# SEC1A (Berberine bridge enzyme-like 1) in Arabidopsis thaliana [Q9LPC3]

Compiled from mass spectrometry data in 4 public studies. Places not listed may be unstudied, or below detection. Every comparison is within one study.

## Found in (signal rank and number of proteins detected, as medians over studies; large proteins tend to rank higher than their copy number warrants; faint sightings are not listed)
  root  #2700 of 5200 (2 studies, 1800 to 3600)
  whole plant  #3800 of 7100 (2 studies, 2500 to 5100)

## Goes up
  150 mM NaCl (24 h) vs control medium — roots of 21-day-old Arabidopsis thaliana Col-0 seedlings — 1.8-fold (n=3)